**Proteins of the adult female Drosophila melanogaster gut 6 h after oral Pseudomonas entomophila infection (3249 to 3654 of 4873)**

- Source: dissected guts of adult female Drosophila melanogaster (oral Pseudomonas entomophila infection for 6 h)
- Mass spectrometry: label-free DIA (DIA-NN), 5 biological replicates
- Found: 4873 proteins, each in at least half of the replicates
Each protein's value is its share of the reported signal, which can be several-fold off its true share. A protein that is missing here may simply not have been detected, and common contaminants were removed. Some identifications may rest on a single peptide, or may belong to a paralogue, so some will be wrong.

- Flad1 – FAD synthase | 22 ppm
- Dmel\CG1146 – GH12037p | 22 ppm
- M1BP – LD30467p | 22 ppm
- Nelf-A – Negative elongation factor A | 22 ppm
- car – Vacuolar protein sorting-associated protein 33A | 21 ppm
- ADD1 – ADD domain-containing protein 1, isoform A | 21 ppm
- Dmel\CG17776 – GEO10196p1 | 21 ppm
- Dmel\CG10062 – FXNA-like protease | 21 ppm
- Dmel\CG17841 – BcDNA.GH12326 | 21 ppm
- acpP – Acyl carrier protein from Pseudomonas entomophila | 21 ppm
- vlc – LD44824p | 21 ppm
- imd – Protein immune deficiency | 21 ppm
- Alsin2 – Putative RNA-binding protein Alsin2 | 21 ppm
- Hmgcl – Hydroxymethylglutaryl-CoA lyase | 21 ppm
- ispG – 4-hydroxy-3-methylbut-2-en-1-yl diphosphate synthase (flavodoxin) from Pseudomonas entomophila | 21 ppm
- Elmod – LD01482p | 21 ppm
- mRpL33 – Large ribosomal subunit protein bL33m | 21 ppm
- DmelL2 – FI01825p | 21 ppm
- salt – FI19428p1 | 21 ppm
- mRpL43 – Mitochondrial ribosomal protein L43 | 21 ppm
- CG9286 – Protein BCCIP homolog | 21 ppm
- Elp1 – Elongator complex protein 1 | 21 ppm
- Cul1 – Cullin homolog 1 | 21 ppm
- Dmel\CG11158 – RH22417p | 21 ppm
- wmd – Serine-threonine kinase receptor-associated protein | 21 ppm
- lambdaTry – LambdaTry | 21 ppm
- Nct – Nicastrin | 21 ppm
- Srrm234 – Serine-arginine repetitive matrix 2/3/4, isoform F | 21 ppm
- EbpIII – Ejaculatory bulb-specific protein 3 | 21 ppm
- Dmel\CG8607 – Uncharacterized protein | 21 ppm
- ksh – Protein kish | 21 ppm
- Dmel\CG11180 – Uncharacterized protein, isoform A | 21 ppm
- Prp31 – U4/U6 small nuclear ribonucleoprotein Prp31 | 21 ppm
- CG4953 – Probable trafficking protein particle complex subunit 13 homolog | 21 ppm
- CG2614 – eEF1A lysine and N-terminal methyltransferase homolog | 21 ppm
- DPCoAC – Dephosphocoenzyme A carrier, isoform A | 21 ppm
- HBS1 – Protein HBS1 | 21 ppm
- Pgant5 – Polypeptide N-acetylgalactosaminyltransferase 5 | 21 ppm
- Irk2 – Inwardly rectifying potassium channel 2, isoform D | 21 ppm, seen in 4 of 5
- hemL – Glutamate-1-semialdehyde 2,1-aminomutase from Pseudomonas entomophila | 21 ppm
- boca – LDLR chaperone boca | 21 ppm
- CG17633 – Zinc carboxypeptidase A 1 | 21 ppm
- Idgf3 – Chitinase-like protein Idgf3 | 21 ppm
- Dph2 – 2-(3-amino-3-carboxypropyl)histidine synthase subunit 2 | 21 ppm
- MESK2 – GH09802p | 21 ppm
- Ipp – Inositol polyphosphate 1-phosphatase | 21 ppm
- pyrB – Aspartate carbamoyltransferase catalytic subunit from Pseudomonas entomophila | 21 ppm
- Trmt10A – tRNA (guanine(9)-N(1))-methyltransferase Trmt10A | 21 ppm
- Dmel\CG14196 – IP13170p | 21 ppm
- crq – Protein croquemort | 21 ppm
- Vps28 – Vacuolar protein sorting-associated protein 28 homolog | 21 ppm
- Fibp – Fibp, isoform K | 21 ppm
- smid – Smallminded, isoform A | 21 ppm
- Dmel\CG7943 – SD08549p | 21 ppm
- Polr2C – DNA-directed RNA polymerase II subunit RPB3 | 21 ppm
- lgt – Phosphatidylglycerol--prolipoprotein diacylglyceryl transferase from Pseudomonas entomophila | 21 ppm
- Dmel\CG17996 – COX assembly mitochondrial protein | 21 ppm
- BcDNA:AT09463 – Uncharacterized protein, isoform A | 21 ppm
- Cog8 – Conserved oligomeric Golgi complex subunit 8 | 21 ppm
- Dmel\CG31370 – IP10876p | 21 ppm
- mle – Dosage compensation regulator mle | 21 ppm
- argB – Acetylglutamate kinase from Pseudomonas entomophila | 21 ppm
- Dmel\CG3061 – RH07106p | 21 ppm
- CG17065 – N-acetylglucosamine-6-phosphate deacetylase | 21 ppm
- EG:103E12.2 – GH18858p | 21 ppm
- Ipo9 – Importin-9 | 21 ppm
- tyf – Twenty-four, isoform B | 21 ppm
- CG14100 – rRNA methyltransferase 3, mitochondrial | 21 ppm
- Dmel\CG12121 – RE59932p | 21 ppm
- lsn – Vacuolar-sorting protein SNF8 | 21 ppm
- Tango11 – Transport and Golgi organization protein 11 | 21 ppm
- Lsp1beta/Lsp1gamma – Larval serum protein 1 beta chain | 21 ppm
- Wnk – Serine/threonine-protein kinase Wnk | 21 ppm
- Pripl4 – Uncharacterized protein, isoform C | 21 ppm
- Lamtor4 – Ragulator complex protein LAMTOR4 homolog | 21 ppm
- anon-WO0118547.410 – 60S ribosome subunit biogenesis protein NIP7 homolog | 21 ppm
- rpiA – Ribose-5-phosphate isomerase A from Pseudomonas entomophila | 20 ppm, seen in 3 of 5
- rdgBbeta – Cytoplasmic phosphatidylinositol transfer protein 1 | 20 ppm
- Rrp4 – Ribosomal RNA-processing protein 4 | 20 ppm
- Dmel\CG5515 – FI08802p | 20 ppm
- Dmel\CG3909 – Uncharacterized protein | 20 ppm
- Dmel\CG9175 – FI09914p | 20 ppm
- Cdk5 – Cyclin-dependent kinase 5 homolog | 20 ppm
- Dmel\CG8646 – RE14504p | 20 ppm
- Prp40 – LD24714p | 20 ppm
- Dmel\CG10916 – LD46221p | 20 ppm
- Upf2 – RE04053p | 20 ppm
- Dmel\CG4860 – Short-chain specific acyl-CoA dehydrogenase, mitochondrial | 20 ppm
- RpL37-2 – Large ribosomal subunit protein L37-2 | 20 ppm
- CG4196 – Uncharacterized protein, isoform D | 20 ppm
- Rtc1 – Probable RNA 3'-terminal phosphate cyclase-like protein | 20 ppm
- Dmel\CG1271 – Putative glycerol kinase 5 | 20 ppm
- Dmel\CG33510 – CHK domain-containing protein | 20 ppm
- CG5412 – Esterase CG5412 | 20 ppm
- Aps – Aps, isoform A | 20 ppm
- Dmel\CG7791 – Peptidase_M3 domain-containing protein | 20 ppm
- CSN1b – COP9 signalosome complex subunit 1b | 20 ppm
- Vav – Protein vav | 20 ppm
- vnd – Homeobox protein vnd | 20 ppm
- Q9VU21 – Uncharacterized protein | 20 ppm
- Dmel\CG5577 – GH10306p | 20 ppm
- CG18415 – Peptidase_M14 domain-containing protein | 20 ppm
- Kcmf1 – E3 ubiquitin-protein ligase Kcmf1 | 20 ppm
- serC – Phosphoserine aminotransferase from Pseudomonas entomophila | 20 ppm
- CT21241 – FI21454p1 | 20 ppm
- Dmel\CG2310 – RE06389p | 20 ppm
- CG2200 – Probable alpha-aspartyl dipeptidase | 20 ppm
- LSm7 – U6 snRNA-associated Sm-like protein LSm7 | 20 ppm
- CCG31673 – Glyoxylate reductase/hydroxypyruvate reductase | 20 ppm
- BVRA – Trans-1,2-dihydrobenzene-1,2-diol dehydrogenase | 20 ppm
- DEF8 – Differentially expressed in FDCP 8 homolog | 20 ppm
- Lamtor1 – Ragulator complex protein LAMTOR1 | 20 ppm
- Rbsn-5 – LD29542p | 20 ppm
- mRpS24 – Small ribosomal subunit protein uS3m | 20 ppm
- Vps16A – Vacuolar protein sorting-associated protein 16 homolog | 20 ppm
- Bx42 – Puff-specific protein Bx42 | 20 ppm
- Tnpo – Transportin-1 | 20 ppm
- Wdr37 – WD repeat-containing protein 37 | 20 ppm
- mats – MOB kinase activator-like 1 | 20 ppm
- Dmel\CG5555 – BRCA1-associated protein | 20 ppm
- Dmel\CG10514 – LP23833p | 20 ppm
- qtc – Protein quick-to-court | 20 ppm
- DIP1 – DISCO interacting protein 1, isoform D | 20 ppm
- Dmel\CG1236 – Glyoxylate reductase/hydroxypyruvate reductase | 20 ppm
- Mal-B1 – Alpha-glucosidase | 20 ppm
- C1GalTA – Glycoprotein-N-acetylgalactosamine 3-beta-galactosyltransferase 1 | 20 ppm
- Unc50 – Protein unc-50 homolog | 20 ppm
- Dmel\CG40298 – MIP30541p | 20 ppm, seen in 4 of 5
- Tpst – Protein-tyrosine sulfotransferase | 20 ppm
- Unr – RNA-binding protein Unr | 20 ppm
- purM – Phosphoribosylformylglycinamidine cyclo-ligase from Pseudomonas entomophila | 20 ppm
- anon-EST:Posey113 – LD13611p | 20 ppm
- syd – JNK-interacting protein 3 | 20 ppm
- Patronin – Patronin | 20 ppm
- Atg17 – Autophagy-related 17, isoform B | 20 ppm
- Dmel\CG7739 – RE36966p | 20 ppm
- Takl2 – Mitogen-activated protein kinase kinase kinase | 20 ppm
- superdeath – Aminopeptidase | 20 ppm
- Dmel\CG11095 – LP09908p | 20 ppm
- Strica – DREAM | 20 ppm
- era – GTPase Era from Pseudomonas entomophila | 20 ppm
- betaggt-I – Geranylgeranyl transferase type-1 subunit beta | 20 ppm
- Dmel\CG34132 – Mitochondrial import inner membrane translocase subunit | 20 ppm
- Psn – Presenilin homolog | 20 ppm
- BP1015 – DUF753 domain-containing protein | 20 ppm
- Dmel\CG5290 – FI02004p | 20 ppm
- Dmel\CG8435 – Splicing factor YJU2 | 20 ppm
- betA – Oxygen-dependent choline dehydrogenase from Pseudomonas entomophila | 19 ppm
- Dmel\CG42394 – HDC12925 | 19 ppm
- GramD1B – GRAM domain containing 1B, isoform E | 19 ppm
- Rab4 – Small monomeric GTPase | 19 ppm
- lola – Longitudinals lacking protein, isoforms F/I/K/T | 19 ppm
- Rpe – Ribulose-phosphate 3-epimerase | 19 ppm
- Bmcp – Mitochondrial uncoupling protein Bmcp | 19 ppm
- CG4364 – Pescadillo homolog | 19 ppm
- Nup44A – Nucleoporin seh1 | 19 ppm
- upp – Uracil phosphoribosyltransferase from Pseudomonas entomophila | 19 ppm
- CG1785 – Ribosome biogenesis protein NOP53 | 19 ppm
- Dmel\CG6218 – N-acetyl-D-glucosamine kinase | 19 ppm
- Dmel\CG30047 – FXNA-like protease | 19 ppm, seen in 4 of 5
- Polr2K – DNA-directed RNA polymerases I, II, and III subunit RPABC4 | 19 ppm
- CG9393 – Metaxin-1 homolog | 19 ppm
- PH4alphaPV – Procollagen-proline 4-dioxygenase | 19 ppm
- Tgt – Queuine tRNA-ribosyltransferase catalytic subunit | 19 ppm
- TyrRS-m – Tyrosine--tRNA ligase, mitochondrial | 19 ppm
- nSMase – Putative neutral sphingomyelinase | 19 ppm
- CG8054 – GH23453p | 19 ppm
- Cyp311a1 – Probable cytochrome P450 311a1 | 19 ppm
- Dmel\CG2972 – RNA-binding protein NOB1 | 19 ppm
- Gmap – Golgi microtubule-associated protein, isoform D | 19 ppm
- CG5822 – LP22840p | 19 ppm
- Tim22 – Mitochondrial import inner membrane translocase subunit Tim22 | 19 ppm
- Suv3 – ATP-dependent RNA helicase SUV3 homolog, mitochondrial | 19 ppm
- Tmx3 – LD24073p | 19 ppm
- Rep – Rab proteins geranylgeranyltransferase component A | 19 ppm
- AdipoR – Adiponectin receptor protein | 19 ppm, seen in 4 of 5
- Dmel\CG14721 – Thiamine diphosphokinase | 19 ppm
- Dmel\CG3534 – Xylulose kinase | 19 ppm
- Pp4-19C – Serine/threonine-protein phosphatase 4 catalytic subunit | 19 ppm
- Mrp4 – Multidrug resistance protein 4 | 19 ppm
- NdufA3 – NADH dehydrogenase [ubiquinone] 1 alpha subcomplex subunit 3 | 19 ppm
- Dmel\CG11891 – AT27361p | 19 ppm
- Sirt4 – NAD-dependent protein deacylase Sirt4 | 19 ppm
- RNaseZ – Ribonuclease Z, mitochondrial | 19 ppm
- Cpsf100 – Probable cleavage and polyadenylation specificity factor subunit 2 | 19 ppm, seen in 4 of 5
- stc – Protein shuttle craft | 19 ppm
- BcDNA:SD10385 – Solute carrier family 66 member 2 | 19 ppm
- Dpm3 – Dolichol-phosphate mannosyltransferase subunit 3 | 19 ppm, seen in 4 of 5
- Dmel\CG11710 – Uncharacterized protein, isoform B | 19 ppm
- GluRS-m – Probable glutamate--tRNA ligase, mitochondrial | 19 ppm
- mfas – FI19380p1 | 19 ppm
- Dmel\CG9171 – RE67001p | 19 ppm
- LTV1 – Protein LTV1 homolog | 19 ppm
- tmk – Thymidylate kinase from Pseudomonas entomophila | 19 ppm
- panB2 – 3-methyl-2-oxobutanoate hydroxymethyltransferase 2 from Pseudomonas entomophila | 19 ppm
- Usp39 – Ubiquitin carboxyl-terminal hydrolase 39 | 19 ppm
- anon-15Db – Kinesin-like protein unc-104 | 19 ppm
- aroC – Chorismate synthase from Pseudomonas entomophila | 19 ppm
- Ype – Protein yippee | 19 ppm
- Dmel\CG16995 – FI16842p1 | 19 ppm
- Dmel\CG13126 – RE01590p | 19 ppm
- sigmar – Protein salivary glands marred | 19 ppm
- EloB – Elongin B | 19 ppm
- Dmel\CG4887 – FI21118p1 | 19 ppm, seen in 4 of 5
- Nepl19 – Neprilysin-like 19 | 19 ppm
- Dmel\CG6984 – Enoyl-CoA hydratase domain-containing protein 3, mitochondrial | 19 ppm
- Ccdc6 – LD23434p | 19 ppm
- Dmel\CG9643 – Protein-lysine N-methyltransferase CG9643 | 19 ppm
- mRpL32 – Large ribosomal subunit protein bL32m | 19 ppm
- mxt – Eukaryotic translation initiation factor 4E-binding protein Mextli | 19 ppm
- CG12258 – LD33178p | 19 ppm
- Ocrl – Phosphoinositide 5-phosphatase | 19 ppm
- osa – Trithorax group protein osa | 19 ppm
- CG5707-RA – MIP21537p | 19 ppm
- Grx5 – Glutaredoxin-related protein 5, mitochondrial | 19 ppm
- PIG-B – GPI mannosyltransferase 3 | 19 ppm
- TBCD – Tubulin-specific chaperone D | 19 ppm
- mRpL35 – Large ribosomal subunit protein bL35m | 19 ppm
- Arfip – Arfaptin | 19 ppm, seen in 4 of 5
- rudhira – Breast carcinoma-amplified sequence 3 homolog | 19 ppm
- scny – Ubiquitin carboxyl-terminal hydrolase 36 | 19 ppm
- uif – Uninflatable, isoform C | 19 ppm
- Tmem43 – Transmembrane protein 43 homolog | 19 ppm
- Fatp3 – Fatty acid transport protein 3, isoform A | 19 ppm
- t – Beta-alanyl-dopamine/carcinine hydrolase | 18 ppm
- Dmel\CG7565 – FI19480p1 | 18 ppm
- Cnot4 – CCR4-NOT transcription complex subunit 4, isoform K | 18 ppm
- Dmel\CG7656 – FI11905p | 18 ppm
- Ns3 – Large subunit GTPase 1 homolog | 18 ppm
- Naa35 – N-alpha-acetyltransferase 35, NatC auxiliary subunit homolog | 18 ppm
- pths – ATP-dependent RNA helicase DDX47 | 18 ppm
- Rrp40 – Exosome complex component RRP40 | 18 ppm
- Bcs1 – Mitochondrial chaperone BCS1 | 18 ppm
- SkpA – GEO01111p1 | 18 ppm
- Tbc1d15-17 – TBC1 domain family member 15 | 18 ppm
- GILT2 – GILT-like protein 2 | 18 ppm
- Dmel\CG17475 – Uncharacterized protein, isoform A | 18 ppm
- PIG-G – GPI ethanolamine phosphate transferase 2 | 18 ppm
- Dmc1 – Uncharacterized protein, isoform A | 18 ppm
- tho2 – THO complex subunit 2 | 18 ppm
- PNPase – Polyribonucleotide nucleotidyltransferase | 18 ppm
- Muc11A – Mucin 11A | 18 ppm
- dnaA – Chromosomal replication initiator protein DnaA from Pseudomonas entomophila | 18 ppm
- PSEEN1741 – Putative phosphoenolpyruvate synthase regulatory protein from Pseudomonas entomophila | 18 ppm
- ric8a – Chaperone Ric-8 | 18 ppm
- nec – GH10112p | 18 ppm
- Ctr9 – Ctr9, isoform A | 18 ppm
- alpha-Est10 – Carboxylic ester hydrolase | 18 ppm
- ssx – EG:132E8.1 protein | 18 ppm
- BG:DS00797.2 – Glucose-6-phosphate 1-epimerase | 18 ppm
- Polr1G – GM15303p | 18 ppm
- leuA – 2-isopropylmalate synthase from Pseudomonas entomophila | 18 ppm
- CG9853 – Golgi to ER traffic protein 4 homolog | 18 ppm
- TBCB – Tubulin-binding cofactor B | 18 ppm
- Dmel\CG10375 – LD07883p | 18 ppm
- serS – Serine--tRNA ligase from Pseudomonas entomophila | 18 ppm
- PSEEN4821 – UPF0250 protein PSEEN4821 from Pseudomonas entomophila | 18 ppm
- Dgp-1 – Dgp-1, isoform A | 18 ppm
- Sou – GH10162p | 18 ppm
- Cchl – Holocytochrome c-type synthase | 18 ppm
- CG14722 – WD repeat-containing protein 55 homolog | 18 ppm
- GlyT – Transporter | 18 ppm
- Su(dx) – E3 ubiquitin-protein ligase Su(dx) | 18 ppm
- Dmel\CG6686 – LD23187p | 18 ppm
- stmA – Protein EFR3 homolog cmp44E | 18 ppm
- Dmel\CG4592 – Enoyl-CoA delta isomerase 1, mitochondrial | 18 ppm
- IM33 – Immune induced molecule 33, isoform A | 18 ppm
- sl – 1-phosphatidylinositol 4,5-bisphosphate phosphodiesterase gamma | 18 ppm
- Upf1 – Regulator of nonsense transcripts 1 homolog | 18 ppm
- Oatp58Db – Solute carrier organic anion transporter family member | 18 ppm
- Dmel\CG6602 – Uncharacterized protein | 18 ppm, seen in 4 of 5
- Bka – Bekka | 18 ppm
- Dmel\CG9921 – RE16337p | 18 ppm
- Spn77Ba – Serine protease inhibitor 77Ba | 18 ppm
- CG12167 – Uncharacterized protein, isoform D | 18 ppm
- mRpS4 – U3 small nucleolar ribonucleoprotein protein IMP3 | 18 ppm
- Uck – Uridine-cytidine kinase | 18 ppm
- Dmel\CG42672 – Ankyrin repeat-rich membrane spanning, isoform P | 17 ppm
- Dmel\CG42240 – Uncharacterized protein, isoform B | 17 ppm
- Dmel\CG10914 – RE23670p | 17 ppm
- Smg5 – LD36341p | 17 ppm
- Dmel\CG10559 – CHK domain-containing protein | 17 ppm
- crol – CROL ALPHA | 17 ppm
- ptch – 28S rRNA (uridine-N(3))-methyltransferase | 17 ppm
- Dmel\CG9536 – LD47671p | 17 ppm
- Epg5 – Ectopic P granules protein 5 homolog | 17 ppm
- Dmel\CG12608 – LD30439p | 17 ppm
- Dmel\CG3511 – peptidylprolyl isomerase | 17 ppm
- Gos28 – Golgi SNAP receptor complex member 1 | 17 ppm
- Prp19 – Pre-mRNA-processing factor 19 | 17 ppm
- Dmel\CG4462 – IP21853p | 17 ppm
- AnxB11 – Annexin B11 | 17 ppm
- Asap – ArfGAP with SH3 domain, ANK repeat and PH domain-containing protein | 17 ppm
- Ube4A – Ubiquitin conjugation factor E4 A | 17 ppm
- Cog2 – Conserved oligomeric Golgi complex subunit 2 | 17 ppm
- trc – Serine/threonine-protein kinase tricornered | 17 ppm
- MagR – Iron-sulfur cluster assembly 1 homolog, mitochondrial | 17 ppm
- mex1 – Protein midgut expression 1 | 17 ppm
- Dmel\CG6184 – Uncharacterized protein, isoform F | 17 ppm
- rdog – LD17001p | 17 ppm
- Dmel\CG14130 – IP06473p | 17 ppm
- Dhx15 – ATP-dependent RNA helicase DHX15 homolog | 17 ppm
- hutI – Imidazolonepropionase from Pseudomonas entomophila | 17 ppm
- Uros1 – Uroporphyrinogen-III synthase | 17 ppm
- iscS – Cysteine desulfurase IscS from Pseudomonas entomophila | 17 ppm
- Dmtn – Dementin, isoform H | 17 ppm
- eIF2D – Eukaryotic translation initiation factor 2D | 17 ppm
- Dmel\CG17928 – Cytochrome b5-related protein | 17 ppm
- U2af50 – Splicing factor U2AF 50 kDa subunit | 17 ppm
- Sec71 – LD29171p | 17 ppm
- Q9VA71 – FI19924p1 | 17 ppm
- Syx6 – HL02043p | 17 ppm
- Arp10 – Actin-related protein 10, isoform A | 17 ppm
- Spn88Ea – Serine protease inhibitor 88Ea | 17 ppm
- Dmel\CG12848 – IP05433p | 17 ppm
- ispH – 4-hydroxy-3-methylbut-2-enyl diphosphate reductase from Pseudomonas entomophila | 17 ppm
- mRRF2 – Ribosome-releasing factor 2, mitochondrial | 17 ppm
- Smyd5 – Histone-lysine N-trimethyltransferase SMYD5 | 17 ppm
- cg17026 – Inositol-1-monophosphatase | 17 ppm, seen in 4 of 5
- Dmel\CG14641 – Pre-mRNA-splicing factor RBM22 | 17 ppm
- Pdpr – FI22513p1 | 17 ppm
- tex – FI07663p | 17 ppm
- smpB – SsrA-binding protein from Pseudomonas entomophila | 17 ppm
- ste24c – CAAX prenyl protease | 17 ppm
- Acbp1 – Acyl-CoA binding protein 1, isoform A | 17 ppm
- Dmac2 – Distal membrane arm assembly component 2 | 17 ppm
- CG10628 – GTP-binding protein 10 homolog | 17 ppm, seen in 4 of 5
- PAN3 – PAN2-PAN3 deadenylation complex subunit PAN3 | 17 ppm
- fat-spondin – Spondin-1 | 17 ppm
- Nab2 – Zinc finger CCCH domain-containing protein 14 | 17 ppm
- Cyp4p2 – Probable cytochrome P450 4p2 | 17 ppm
- Dmel\CG43394 – Uncharacterized protein, isoform B | 17 ppm
- CG6263 – Phospholipid-transporting ATPase | 17 ppm
- ihfB – Integration host factor subunit beta from Pseudomonas entomophila | 17 ppm
- Pop1 – FI18256p1 | 17 ppm
- Adk3 – Adenosine kinase | 17 ppm, seen in 4 of 5
- Sym – Symplekin | 17 ppm
- Dmel\CG9915 – Uncharacterized protein, isoform B | 17 ppm
- mRpL13 – Large ribosomal subunit protein uL13m | 17 ppm
- Whamy – WHAMM and JMY related, isoform B | 17 ppm, seen in 4 of 5
- Pepck1 – Phosphoenolpyruvate carboxykinase [GTP] | 17 ppm
- Itgbn – Integrin beta-nu | 17 ppm
- rswl – Mitochondrial ribonuclease P protein 1 homolog | 17 ppm
- Srr – L-serine deaminase | 17 ppm
- c12.1 – Protein CWC15 homolog | 17 ppm
- Ns2 – Nucleolar GTP-binding protein 2 | 17 ppm
- Caper – Caper, isoform A | 17 ppm
- Noc2 – Nucleolar complex protein 2 | 17 ppm
- Dmel\CG31267 – Peptidase S1 domain-containing protein | 17 ppm
- PIG-N – GPI ethanolamine phosphate transferase 1 | 17 ppm
- i207 – FI20216p1 | 17 ppm
- Arl5 – ADP-ribosylation factor-like 5 | 16 ppm
- Sara – Zinc finger FYVE domain-containing protein | 16 ppm
- Nup93-2 – Nuclear pore protein | 16 ppm
- Pepck2 – Phosphoenolpyruvate carboxykinase (GTP) | 16 ppm
- Mettl2 – tRNA N(3)-methylcytidine methyltransferase Mettl2 | 16 ppm
- Spt6 – Transcription elongation factor SPT6 | 16 ppm
- RfC38 – Replication factor C 38kD subunit, isoform A | 16 ppm
- snama – Something that sticks like glue, isoform A | 16 ppm
- Sec15 – Exocyst complex component 6 | 16 ppm
- Nmdmc – Bifunctional methylenetetrahydrofolate dehydrogenase/cyclohydrolase, mitochondrial | 16 ppm
- CG6529 – FI03320p | 16 ppm
- Dmel\CG3652 – Protein YIPF | 16 ppm
- Ctl1 – Choline transporter-like 1 | 16 ppm
- Dmel\CG9394 – Glycerophosphocholine phosphodiesterase | 16 ppm, seen in 4 of 5
- Glyat – Glycine N-acyltransferase | 16 ppm
- Frq2 – Frequenin-2 | 16 ppm
- su(f) – Protein suppressor of forked | 16 ppm
- pheS – Phenylalanine--tRNA ligase alpha subunit from Pseudomonas entomophila | 16 ppm
- Jupiter – Microtubule-associated protein Jupiter | 16 ppm
- anon-EST:Posey268 – RE33981p | 16 ppm
- Mettl1 – tRNA (guanine-N(7)-)-methyltransferase | 16 ppm
- dsh – Segment polarity protein dishevelled | 16 ppm
- Npc2g – Niemann-Pick type C-2g, isoform A | 16 ppm, seen in 4 of 5
- Dmel\CG12795 – LD41381p | 16 ppm
- EG:8D8.4 – EG:8D8.4 protein | 16 ppm
- Dmel\CG17219 – Histidine protein methyltransferase 1 homolog | 16 ppm, seen in 3 of 5
- Dmel\CG8067 – Arginine-hydroxylase NDUFAF5, mitochondrial | 16 ppm
- CG2061 – LanC-like protein 3 homolog | 16 ppm
- Rab39 – FI07418p | 16 ppm
- aux – Auxilin, isoform A | 16 ppm
- Dmel\CG12883 – IP04131p | 16 ppm
- Dmel\CG3500 – Protein TEX261 | 16 ppm
- Lipt1 – LD05679p | 16 ppm, seen in 4 of 5
- Dmel\CG16812 – LD36945p | 16 ppm
- Ku80 – ATP-dependent DNA helicase II subunit 2 | 16 ppm
- Ctns – Cystinosin | 16 ppm
- ECSIT – Evolutionarily conserved signaling intermediate in Toll pathway, mitochondrial | 16 ppm
- Dmel\CG9752 – Queuosine salvage protein | 16 ppm
- Dmel\CG18259 – FI13061p | 16 ppm
- Dmel\CG17715 – LP09246p | 16 ppm
- Polr2H – DNA-directed RNA polymerases I, II, and III subunit RPABC3 | 16 ppm
- ldbr – Lariat debranching enzyme | 16 ppm
- CG10162 – Tr-type G domain-containing protein | 16 ppm
- Gba1a – Glucosylceramidase | 16 ppm
- Ythdf – YTH domain-containing family protein | 16 ppm
- Tmem63 – Mechanosensitive cation channel Tmem63 | 16 ppm
- Dmel\CG9684 – Veneno | 16 ppm
- Dmel\CG1246 – RE02644p | 16 ppm
- MTA1-like – Metastasis associated 1-like, isoform D | 16 ppm
- MRG15 – NuA4 complex subunit EAF3 homolog | 16 ppm
- CG15447 – LD23009p | 16 ppm
- Nup50 – Nuclear pore complex protein Nup50 | 16 ppm
- LP06294.5prime – LP17136p | 16 ppm, seen in 4 of 5
- Dmel\CG2747 – HEAT repeat-containing protein 5A | 16 ppm
- Dmel\CG8925 – Uncharacterized protein, isoform A | 16 ppm